## Plasmodium falciparum PF3D7_1309700 Vacuolar protein sorting-associated protein 18, putative [Q8IEL8]

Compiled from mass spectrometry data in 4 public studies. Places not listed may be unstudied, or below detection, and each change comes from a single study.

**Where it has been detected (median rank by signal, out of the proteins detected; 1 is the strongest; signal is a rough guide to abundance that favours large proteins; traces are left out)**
* gametocytes — rank 1200 of 4300 (1 study)
* asexual blood stage (Plasmodium falciparum with Homo sapiens) — rank 2300 of 5900 (1 study)
* cultured cells — rank 1900 of 3800 (2 studies, 1600 to 2200)

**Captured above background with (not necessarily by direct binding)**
* streptavidin pull-downs from Plasmodium falciparum PfPhIL1-BirA-GFP blood-stage parasites vs streptavidin pull-downs from Plasmodium falciparum 3D7 blood-stage parasites | PhIL1-BirA-GFP with biotin vs wild-type 3D7 with biotin | 2.3× (n=2)